## Drosophila melanogaster mTerf5 – Transcription termination factor 5, mitochondrial

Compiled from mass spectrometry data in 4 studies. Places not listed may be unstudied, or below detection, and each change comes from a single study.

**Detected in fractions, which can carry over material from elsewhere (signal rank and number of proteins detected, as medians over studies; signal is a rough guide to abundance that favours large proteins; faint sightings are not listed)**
Kc167 cells, nucleus  #570 of 3600 (1 study)

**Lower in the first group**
P. entomophila infection (16 h) vs uninfected — dissected guts of adult female Drosophila melanogaster — 1.6x (n=5)

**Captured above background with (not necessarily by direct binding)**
Shu-FLAG pull-down vs luciferase-FLAG pull-down — anti-FLAG pull-downs from Drosophila melanogaster OSCs expressing Shu-FLAG vs anti-FLAG pull-downs from Drosophila melanogaster OSCs expressing luciferase-FLAG — quantified only in Shu-FLAG (n=3)
formaldehyde crosslinked vs non-crosslinked — oligo-dT polyA+ RNA pull-downs from Drosophila S2 cells — 5x (n=3)